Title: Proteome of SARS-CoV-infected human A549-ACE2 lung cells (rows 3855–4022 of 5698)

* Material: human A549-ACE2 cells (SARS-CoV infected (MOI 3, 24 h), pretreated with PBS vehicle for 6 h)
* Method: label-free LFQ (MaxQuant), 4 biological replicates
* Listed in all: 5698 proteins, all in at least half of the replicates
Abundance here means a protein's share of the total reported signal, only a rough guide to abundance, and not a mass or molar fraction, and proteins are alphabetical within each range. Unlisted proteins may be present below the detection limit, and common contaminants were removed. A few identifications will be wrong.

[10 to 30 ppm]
* AAK1
* ACSS2
* ACYP1
* AGL
* AKAP8L
* ALDH4A1
* AMFR
* ANTXR1
* ANXA13
* AP1S1
* APOBEC3C
* ARFGEF3
* ARHGAP26
* ARL2
* BCL3
* BNIP3
* C19orf25
* CA2
* CACTIN
* CARD19
* CDC42EP4
* CDIPT
* CDK4
* CDK6
* CDK9
* CHD1L
* CHM
* CHMP7
* CLCN7
* CLIP2
* CNOT11
* COG7
* COMMD4
* COQ5
* CPSF4
* CTSZ
* DDX28
* DIP2A
* DMTN
* DNAJB4
* DUS3L
* EIF4G3
* ELMOD2
* ERBIN
* FASTKD5
* FBXO21
* FLAD1
* GABPA
* GEMIN2
* GET4
* GFPT2
* GINS1
* GMDS
* GPAT3
* GPRC5C
* GSDMD
* GYS1
* HAUS7
* HELLS
* ITCH
* IVD
* KANK2
* KIAA1143
* LGALS3BP
* LNPK
* LPIN1
* LTN1
* LYN
* MAD1L1
* MALSU1
* MAP4K5
* MBD3
* MECP2
* MECR
* MED1
* MED4
* MED9
* MELTF
* METTL14
* MGRN1
* MPDU1
* MRM3
* MRPS18A
* MSH3
* MTA1
* NCAPD3
* NCK1
* NDUFB8
* NECTIN3
* NELFB
* NELFCD
* NMI
* NT5C3B
* OARD1
* OXSM
* PARD6B
* PAXX
* PCF11
* PDE4D
* PDE8A
* PEG10
* PEX14
* PKN2
* PLCD3
* PLIN2
* PLPP6
* PPP2R5C
* PRKD2
* PRMT7
* PSMB10
* PTP4A1
* PUDP
* PURB
* RAI1
* RBM4B
* RCL1
* RFFL
* RHBDF2
* RPP40
* RPRD2
* RTF1
* SCAF4
* SFT2D3
* SLC30A7
* SLC7A1
* SLX9
* SPATS2
* SPRYD4
* SPTLC2
* SREK1
* SRFBP1
* SSH3
* STAMBPL1
* STK10
* STK3
* STK38
* STX17
* SURF2
* TASOR
* TBC1D23
* TCEAL1
* TGFBR2
* TIMM21
* TMA16
* TMED8
* TOE1
* TRIOBP
* TSC2
* TSC22D4
* TSR2
* TTYH3
* TUBGCP3
* TUSC3
* UBE3A
* UBR7
* UFSP2
* UGT1A6
* UHRF2
* USP19
* VKORC1L1
* VPS18
* VPS26C
* WAC
* WDR46
* WDR54
* WWTR1
* ZC3H11A
* ZFYVE19